## ZMO1556, Glutamate--cysteine ligase, Zymomonas mobilis

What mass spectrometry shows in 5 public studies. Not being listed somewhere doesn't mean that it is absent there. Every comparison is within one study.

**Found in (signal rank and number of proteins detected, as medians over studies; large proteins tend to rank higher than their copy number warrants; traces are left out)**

cultured cells | rank 520 of 1500 (5 studies, 420 to 560)

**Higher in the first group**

cellobiose-adapted growth vs glucose growth [cell pellets of Zymomonas mobilis ZM4 expressing Caulobacter crescentus glycosyl hydrolase GH3]: 2.5× (n=3)
cellobiose-adapted growth vs glucose growth [extracellular fraction (culture supernatant) of Zymomonas mobilis ZM4 expressing Caulobacter crescentus glycosyl hydrolase GH3]: 1.6× (n=3)
0.15 M isobutanol vs untreated minimal medium [Zymomonas mobilis ZM4 cultures grown anaerobically]: 1.5× (n=4)